Macaca mulatta LOC705178 Cytochrome b-c1 complex subunit Rieske, mitochondrial [F6V7Y3]

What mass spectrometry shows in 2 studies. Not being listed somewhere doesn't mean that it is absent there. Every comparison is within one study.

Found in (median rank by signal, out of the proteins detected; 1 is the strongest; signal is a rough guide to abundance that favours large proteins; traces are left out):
* superior temporal gyrus  rank 140 of 6000 (1 study)
* hippocampus  rank 140 of 5800 (1 study)
* supramarginal gyrus  rank 150 of 6200 (1 study)
* kidney  rank 170 of 5900 (1 study)
* duodenum  rank 190 of 5900 (1 study)
* hypothalamus  rank 190 of 6100 (1 study)
* cecum  rank 200 of 6500 (1 study)
* frontal pole  rank 200 of 6000 (1 study)
* thymus  rank 220 of 6800 (1 study)
* adrenal gland  rank 230 of 7100 (1 study)
* skeletal muscle  rank 140 of 2000 (1 study)
* pancreas  rank 240 of 5300 (1 study)
* liver  rank 240 of 4900 (1 study)
* skin of back  rank 310 of 5300 (1 study)
* thyroid gland  rank 300 of 5000 (1 study)
* pituitary gland  rank 420 of 7200 (1 study)
* stomach  rank 440 of 6600 (1 study)
* dorsolateral prefrontal cortex  rank 180 of 1100 (1 study)
* ileocecum  rank 440 of 5300 (1 study)
* spleen  rank 580 of 6400 (1 study)
* femoral artery  rank 470 of 3500 (1 study)
* fallopian tube  rank 650 of 6400 (1 study)
* lung  rank 660 of 6200 (1 study)
* facial skin  rank 490 of 3400 (1 study)
* carotid artery  rank 620 of 4500 (1 study)
* aortic arch  rank 660 of 4800 (1 study)
* femoral vein  rank 560 of 3300 (1 study)
* uterus  rank 740 of 4800 (1 study)
* ovary  rank 840 of 4400 (1 study)